## U1 small nuclear ribonucleoprotein C (SNRPC) in Bos taurus [Q32PA0]

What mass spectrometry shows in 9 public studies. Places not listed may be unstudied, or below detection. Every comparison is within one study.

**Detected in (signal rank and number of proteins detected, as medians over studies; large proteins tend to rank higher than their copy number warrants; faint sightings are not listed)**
- myoblasts  #340 of 4800 (1 study)
- MDBK cells (Bos taurus with Caprine alphaherpesvirus 1)  #1100 of 3100 (1 study)
- MDBK cells  #1100 of 3100 (1 study)
- endometrial epithelial cells  #980 of 1700 (1 study)
- corpus luteum  #1100 of 1700 (1 study)
- blastocyst  #1200 of 2000 (1 study)
- testis  #1900 of 4400 (1 study)
- anterior pituitary  #2000 of 3800 (1 study)
- granulosa cells  #2700 of 4100 (1 study)

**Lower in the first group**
- conventional differentiation medium vs undifferentiated myoblasts in myoblast medium [primary bovine myoblast lines derived from skeletal muscle and expanded in culture]: 1.5x (n=2)

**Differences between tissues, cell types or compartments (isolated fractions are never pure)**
- endometrium vs oviduct [Bos taurus decellularized extracellular matrix]: 2.5x higher (n=10)